## C4B63_8g509, Cilia- and flagella-associated protein 61 N-terminal domain-containing protein in Trypanosoma cruzi

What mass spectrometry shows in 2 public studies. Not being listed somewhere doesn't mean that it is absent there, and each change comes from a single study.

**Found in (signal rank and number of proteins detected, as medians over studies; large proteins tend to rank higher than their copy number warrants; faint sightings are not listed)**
trypomastigotes	no. 1400 of 2300 (1 study)
cultured cells	no. 2000 of 3200 (1 study)

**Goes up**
metacyclic trypomastigotes vs epimastigotes — Trypanosoma cruzi Sylvio X10 metacyclic trypomastigotes purified from culture vs Trypanosoma cruzi Sylvio X10 epimastigotes from axenic culture — 1.7-fold (n=4)